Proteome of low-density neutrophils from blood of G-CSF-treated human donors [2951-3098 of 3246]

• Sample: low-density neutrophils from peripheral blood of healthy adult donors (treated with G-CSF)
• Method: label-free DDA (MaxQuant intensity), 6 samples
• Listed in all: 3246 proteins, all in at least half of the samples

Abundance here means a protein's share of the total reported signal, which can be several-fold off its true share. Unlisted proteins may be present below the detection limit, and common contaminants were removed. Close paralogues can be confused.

2951. Galactose-1-phosphate uridylyltransferase (GALT) [P07902] | 5.4 ppm, seen in 4 of 6
2952. Twinfilin-1 (TWF1) [Q12792] | 5.4 ppm, seen in 5 of 6
2953. Multiple C2 and transmembrane domain-containing protein 2 (MCTP2) [Q6DN12] | 5.4 ppm, seen in 4 of 6
2954. RAC-alpha serine/threonine-protein kinase (AKT1) [P31749] | 5.4 ppm, seen in 4 of 6
2955. MORC family CW-type zinc finger protein 3 (MORC3) [Q14149] | 5.4 ppm, seen in 3 of 6
2956. Cytochrome b5 reductase 4 (CYB5R4) [Q7L1T6] | 5.3 ppm
2957. Phosphomannomutase 2 (PMM2) [O15305] | 5.3 ppm, seen in 5 of 6
2958. Oxidized low-density lipoprotein receptor 1 (OLR1) [P78380] | 5.3 ppm
2959. Phosphatidylinositol 5-phosphate 4-kinase type-2 gamma (PIP4K2C) [Q8TBX8] | 5.3 ppm, seen in 4 of 6
2960. Tapasin (TAPBP) [O15533] | 5.3 ppm, seen in 4 of 6
2961. Tyrosine-protein phosphatase non-receptor type 23 (PTPN23) [Q9H3S7] | 5.3 ppm, seen in 4 of 6
2962. Fibrinogen beta chain (FGB) [P02675] | 5.3 ppm, seen in 5 of 6
2963. Metal regulatory transcription factor 1 (MTF1) [Q14872] | 5.3 ppm
2964. DNA polymerase delta subunit 2 (POLD2) [P49005] | 5.3 ppm, seen in 4 of 6
2965. U8 snoRNA-decapping enzyme (NUDT16) [Q96DE0] | 5.2 ppm, seen in 4 of 6
2966. Toll-like receptor 8 (TLR8) [Q9NR97] | 5.2 ppm, seen in 5 of 6
2967. Vesicle transport protein GOT1B (GOLT1B) [Q9Y3E0] | 5.2 ppm
2968. Stromal membrane-associated protein 2 (SMAP2) [Q8WU79] | 5.1 ppm, seen in 3 of 6
2969. COMM domain-containing protein 2 (COMMD2) [Q86X83] | 5.1 ppm, seen in 4 of 6
2970. YLP motif-containing protein 1 (YLPM1) [P49750] | 5.1 ppm, seen in 5 of 6
2971. Calpain-7 (CAPN7) [Q9Y6W3] | 5.1 ppm
2972. FAS-associated death domain protein (FADD) [Q13158] | 5.1 ppm, seen in 5 of 6
2973. TATA element modulatory factor (TMF1) [P82094] | 5.1 ppm
2974. DNA-directed RNA polymerase II subunit RPB9 (POLR2I) [P36954] | 5.1 ppm, seen in 5 of 6
2975. MKI67 FHA domain-interacting nucleolar phosphoprotein (NIFK) [Q9BYG3] | 5.1 ppm, seen in 3 of 6
2976. Synapse-associated protein 1 (SYAP1) [Q96A49] | 5 ppm, seen in 4 of 6
2977. Protein mono-ADP-ribosyltransferase PARP10 (PARP10) [Q53GL7] | 5 ppm, seen in 4 of 6
2978. Protein farnesyltransferase subunit beta (FNTB) [P49356] | 5 ppm, seen in 4 of 6
2979. Peroxisomal acyl-coenzyme A oxidase 3 (ACOX3) [O15254] | 5 ppm, seen in 3 of 6
2980. Ubiquitin carboxyl-terminal hydrolase MINDY-1 (MINDY1) [Q8N5J2] | 5 ppm, seen in 5 of 6
2981. Inositol 1,4,5-trisphosphate-gated calcium channel ITPR2 (ITPR2) [Q14571] | 5 ppm, seen in 5 of 6
2982. Centriolin (CNTRL) [Q7Z7A1] | 5 ppm, seen in 5 of 6
2983. E3 ubiquitin-protein ligase ZFP91 (ZFP91) [Q96JP5] | 4.9 ppm, seen in 4 of 6
2984. Eukaryotic translation initiation factor 1b (EIF1B) [O60739] | 4.9 ppm
2985. Small ribosomal subunit protein mS34 (MRPS34) [P82930] | 4.9 ppm, seen in 5 of 6
2986. Carbonic anhydrase 4 (CA4) [P22748] | 4.9 ppm, seen in 4 of 6
2987. Peroxisomal membrane protein 11B (PEX11B) [O96011] | 4.9 ppm
2988. MAP kinase-interacting serine/threonine-protein kinase 1 (MKNK1/MKNK2) [Q9BUB5] | 4.9 ppm, seen in 4 of 6
2989. Tumor protein D52 (TPD52) [P55327] | 4.9 ppm, seen in 5 of 6
2990. Golgi SNAP receptor complex member 1 (GOSR1) [O95249] | 4.9 ppm, seen in 4 of 6
2991. E3 ubiquitin-protein ligase RNF126 (RNF126) [Q9BV68] | 4.8 ppm
2992. Cytosolic acyl coenzyme A thioester hydrolase (ACOT7) [O00154] | 4.8 ppm, seen in 5 of 6
2993. Low affinity immunoglobulin gamma Fc region receptor III-B (FCGR3B) [O75015] | 4.8 ppm, seen in 4 of 6
2994. 3-hydroxyisobutyrate dehydrogenase, mitochondrial (HIBADH) [P31937] | 4.8 ppm, seen in 5 of 6
2995. Quinone oxidoreductase-like protein 1 (CRYZL1) [O95825] | 4.8 ppm, seen in 4 of 6
2996. Syntaxin-8 (STX8) [Q9UNK0] | 4.8 ppm, seen in 4 of 6
2997. Elongator complex protein 1 (ELP1) [O95163] | 4.8 ppm
2998. Guanylate-binding protein 2 (GBP2) [P32456] | 4.8 ppm, seen in 4 of 6
2999. ATP-binding cassette sub-family A member 13 (ABCA13) [Q86UQ4] | 4.7 ppm, seen in 5 of 6
3000. Lysosomal cobalamin transport escort protein LMBD1 (LMBRD1) [Q9NUN5] | 4.7 ppm, seen in 4 of 6
3001. Splicing factor, arginine/serine-rich 19 (SCAF1) [Q9H7N4] | 4.7 ppm, seen in 5 of 6
3002. B-cell CLL/lymphoma 7 protein family member C (BCL7C/BCL7B) [Q8WUZ0] | 4.7 ppm, seen in 3 of 6
3003. Uncharacterized protein KIAA0513 (KIAA0513) [O60268] | 4.7 ppm, seen in 3 of 6
3004. Protein YIPF6 (YIPF6) [Q96EC8] | 4.7 ppm, seen in 4 of 6
3005. Sorbitol dehydrogenase (SORD) [Q00796] | 4.7 ppm, seen in 3 of 6
3006. Torsin-1B (TOR1B) [O14657] | 4.6 ppm, seen in 3 of 6
3007. Transcription initiation factor TFIID subunit 6 (TAF6) [P49848] | 4.6 ppm
3008. Transportin-2 (TNPO2) [O14787] | 4.6 ppm, seen in 5 of 6
3009. DNA-directed RNA polymerase II subunit RPB3 (POLR2C) [P19387] | 4.6 ppm, seen in 4 of 6
3010. Dedicator of cytokinesis protein 10 (DOCK10) [Q96BY6] | 4.6 ppm, seen in 3 of 6
3011. Type 1 phosphatidylinositol 4,5-bisphosphate 4-phosphatase (PIP4P1) [Q86T03] | 4.6 ppm, seen in 3 of 6
3012. Chromodomain-helicase-DNA-binding protein 8 (CHD8/CHD6/CHD7/…) [Q9HCK8] | 4.5 ppm
3013. WD repeat- and FYVE domain-containing protein 4 (WDFY4) [Q6ZS81] | 4.5 ppm, seen in 3 of 6
3014. Protein spinster homolog 1 (SPNS1) [Q9H2V7] | 4.5 ppm, seen in 3 of 6
3015. C-type lectin domain family 12 member A (CLEC12A) [Q5QGZ9] | 4.5 ppm
3016. Endoplasmic reticulum-Golgi intermediate compartment protein 3 (ERGIC3) [Q9Y282] | 4.5 ppm, seen in 5 of 6
3017. Fatty acid CoA ligase Acsl3 (ACSL3) [O95573] | 4.5 ppm, seen in 4 of 6
3018. Serine/threonine-protein phosphatase 2B catalytic subunit beta isoform (PPP3CB) [P16298] | 4.5 ppm, seen in 5 of 6
3019. Patatin-like phospholipase domain-containing protein 6 (PNPLA6) [Q8IY17] | 4.5 ppm, seen in 5 of 6
3020. Condensin-2 complex subunit G2 (NCAPG2) [Q86XI2] | 4.4 ppm
3021. NAD-dependent protein deacylase sirtuin-5, mitochondrial (SIRT5) [Q9NXA8] | 4.4 ppm
3022. Beta-mannosidase (MANBA) [O00462] | 4.4 ppm, seen in 4 of 6
3023. Tyrosine-protein kinase JAK1 (JAK1) [P23458] | 4.4 ppm, seen in 5 of 6
3024. Guanine nucleotide-exchange factor SEC12 (PREB) [Q9HCU5] | 4.4 ppm, seen in 4 of 6
3025. Leucine-rich melanocyte differentiation-associated protein (LRMDA) [Q9H2I8] | 4.3 ppm
3026. WD repeat-containing protein 91 (WDR91) [A4D1P6] | 4.3 ppm, seen in 4 of 6
3027. Junction plakoglobin (JUP) [P14923] | 4.3 ppm, seen in 4 of 6
3028. Serpin B9 (SERPINB9) [P50453] | 4.3 ppm, seen in 5 of 6
3029. Nucleolar protein 9 (NOP9) [Q86U38] | 4.3 ppm, seen in 5 of 6
3030. Aldehyde dehydrogenase X, mitochondrial (ALDH1B1) [P30837] | 4.3 ppm
3031. Constitutive coactivator of peroxisome proliferator-activated receptor gamma (FAM120B) [Q96EK7] | 4.3 ppm, seen in 5 of 6
3032. Platelet basic protein (PPBP) [P02775] | 4.3 ppm, seen in 3 of 6
3033. Ras-related GTP-binding protein A (RRAGA/RRAGB) [Q7L523] | 4.2 ppm, seen in 3 of 6
3034. Programmed cell death protein 4 (PDCD4) [Q53EL6] | 4.2 ppm, seen in 4 of 6
3035. Phosphoribosyl pyrophosphate synthase-associated protein 2 (PRPSAP2) [O60256] | 4.2 ppm, seen in 3 of 6
3036. RanBP-type and C3HC4-type zinc finger-containing protein 1 (RBCK1) [Q9BYM8] | 4.2 ppm, seen in 5 of 6
3037. Exosome complex component RRP40 (EXOSC3) [Q9NQT5] | 4.2 ppm, seen in 4 of 6
3038. Urokinase plasminogen activator surface receptor (PLAUR) [Q03405] | 4.2 ppm, seen in 3 of 6
3039. Ninein (NIN) [Q8N4C6] | 4.2 ppm
3040. BLOC-2 complex member HPS6 (HPS6) [Q86YV9] | 4.1 ppm, seen in 5 of 6
3041. Brefeldin A-inhibited guanine nucleotide-exchange protein 2 (ARFGEF2) [Q9Y6D5] | 4.1 ppm
3042. Methyl-CpG-binding domain protein 2 (MBD2) [Q9UBB5] | 4.1 ppm, seen in 4 of 6
3043. FYVE and coiled-coil domain-containing protein 1 (FYCO1) [Q9BQS8] | 4.1 ppm, seen in 4 of 6
3044. Calcium/calmodulin-dependent protein kinase kinase 2 (CAMKK2) [Q96RR4] | 4.1 ppm, seen in 5 of 6
3045. Y-box-binding protein 3 (YBX3) [P16989] | 4.1 ppm, seen in 5 of 6
3046. Zinc finger protein 185 (ZNF185) [O15231] | 4 ppm, seen in 5 of 6
3047. Selenide, water dikinase 2 (SEPHS2) [Q99611] | 4 ppm, seen in 4 of 6
3048. Oxysterol-binding protein-related protein 9 (OSBPL9) [Q96SU4] | 4 ppm, seen in 4 of 6
3049. La-related protein 7 (LARP7) [Q4G0J3] | 4 ppm, seen in 5 of 6
3050. Protein LSM14 homolog A (LSM14A) [Q8ND56] | 4 ppm, seen in 4 of 6
3051. Isoaspartyl peptidase/L-asparaginase (ASRGL1) [Q7L266] | 3.9 ppm, seen in 4 of 6
3052. Beclin-1 (BECN1) [Q14457] | 3.9 ppm, seen in 4 of 6
3053. Double-stranded RNA-binding protein Staufen homolog 1 (STAU1) [O95793] | 3.9 ppm, seen in 4 of 6
3054. Testis-expressed protein 2 (TEX2) [Q8IWB9] | 3.9 ppm, seen in 3 of 6
3055. Oxysterol-binding protein-related protein 1 (OSBPL1A) [Q9BXW6] | 3.9 ppm, seen in 3 of 6
3056. Large ribosomal subunit protein uL3m (MRPL3) [P09001] | 3.9 ppm, seen in 3 of 6
3057. Menin (MEN1) [O00255] | 3.8 ppm, seen in 4 of 6
3058. Actin-related protein 10 (ACTR10) [Q9NZ32] | 3.8 ppm, seen in 5 of 6
3059. Trafficking protein particle complex subunit 9 (TRAPPC9) [Q96Q05] | 3.8 ppm, seen in 4 of 6
3060. pre-mRNA 3' end processing protein WDR33 (WDR33) [Q9C0J8] | 3.8 ppm, seen in 4 of 6
3061. ATP-dependent RNA helicase DHX30 (DHX30) [Q7L2E3] | 3.8 ppm
3062. Protein phosphatase 1 regulatory subunit 21 (PPP1R21) [Q6ZMI0] | 3.8 ppm, seen in 3 of 6
3063. DnaJ homolog subfamily C member 1 (DNAJC1) [Q96KC8] | 3.7 ppm, seen in 4 of 6
3064. Protein YIF1B (YIF1B) [Q5BJH7] | 3.7 ppm, seen in 4 of 6
3065. GTPase NRas (NRAS) [P01111] | 3.7 ppm, seen in 3 of 6
3066. Phospholipid-transporting ATPase IH (ATP11A) [P98196] | 3.7 ppm, seen in 4 of 6
3067. ADP-ribosylation factor-like protein 11 (ARL11) [Q969Q4] | 3.7 ppm, seen in 4 of 6
3068. Haloacid dehalogenase-like hydrolase domain-containing protein 2 (HDHD2) [Q9H0R4] | 3.7 ppm, seen in 4 of 6
3069. Protein lifeguard 3 (TMBIM1) [Q969X1] | 3.7 ppm, seen in 5 of 6
3070. Interferon regulatory factor 5 (IRF5) [Q13568] | 3.6 ppm, seen in 4 of 6
3071. Tyrosine-protein phosphatase non-receptor type 18 (PTPN18) [Q99952] | 3.6 ppm, seen in 5 of 6
3072. Adenosine 5'-monophosphoramidase HINT3 (HINT3) [Q9NQE9] | 3.6 ppm, seen in 4 of 6
3073. Secernin-3 (SCRN3) [Q0VDG4] | 3.6 ppm, seen in 3 of 6
3074. Chromodomain-helicase-DNA-binding protein 1-like (CHD1L) [Q86WJ1] | 3.6 ppm, seen in 4 of 6
3075. Polyunsaturated fatty acid lipoxygenase ALOX15 (ALOX15) [P16050] | 3.6 ppm, seen in 4 of 6
3076. Serine/threonine-protein phosphatase 6 regulatory subunit 2 (PPP6R2) [O75170] | 3.5 ppm, seen in 3 of 6
3077. Large ribosomal subunit protein bL19m (MRPL19) [P49406] | 3.5 ppm, seen in 4 of 6
3078. Huntingtin (HTT) [P42858] | 3.5 ppm, seen in 3 of 6
3079. UDP-GlcNAc:betaGal beta-1,3-N-acetylglucosaminyltransferase 8 (B3GNT8) [Q7Z7M8] | 3.5 ppm, seen in 5 of 6
3080. Myoferlin (MYOF) [Q9NZM1] | 3.5 ppm, seen in 3 of 6
3081. Eukaryotic translation initiation factor 2D (EIF2D) [P41214] | 3.5 ppm, seen in 4 of 6
3082. Formin-binding protein 4 (FNBP4) [Q8N3X1] | 3.5 ppm, seen in 5 of 6
3083. Major centromere autoantigen B (CENPB) [P07199] | 3.5 ppm, seen in 4 of 6
3084. Transforming growth factor beta-1 proprotein (TGFB1) [P01137] | 3.5 ppm, seen in 5 of 6
3085. Folliculin-interacting protein 1 (FNIP1/FNIP2) [Q8TF40] | 3.5 ppm, seen in 4 of 6
3086. WD repeat-containing protein 7 (WDR7) [Q9Y4E6] | 3.4 ppm, seen in 5 of 6
3087. BLOC-1-related complex subunit 5 (BORCS5) [Q969J3] | 3.4 ppm
3088. Protein phosphatase Slingshot homolog 2 (SSH2) [Q76I76] | 3.4 ppm, seen in 5 of 6
3089. Centromere protein C (CENPC) [Q03188] | 3.4 ppm, seen in 4 of 6
3090. Diacylglycerol kinase gamma (DGKG) [P49619] | 3.4 ppm
3091. Tyrosyl-DNA phosphodiesterase 1 (TDP1) [Q9NUW8] | 3.3 ppm
3092. Phosphatidylinositol 3,4,5-trisphosphate 5-phosphatase 2 (INPPL1) [O15357] | 3.3 ppm, seen in 5 of 6
3093. Acylphosphatase-1 (ACYP1) [P07311] | 3.3 ppm, seen in 3 of 6
3094. WD repeat-containing protein 37 (WDR37) [Q9Y2I8] | 3.3 ppm, seen in 3 of 6
3095. TBC1 domain family member 24 (TBC1D24) [Q9ULP9] | 3.3 ppm, seen in 3 of 6
3096. DENN domain-containing protein 4B (DENND4B) [O75064] | 3.2 ppm, seen in 5 of 6
3097. Zinc finger CCCH domain-containing protein 18 (ZC3H18) [Q86VM9] | 3.2 ppm, seen in 4 of 6
3098. Cytohesin-4 (CYTH4) [Q9UIA0] | 3.2 ppm, seen in 4 of 6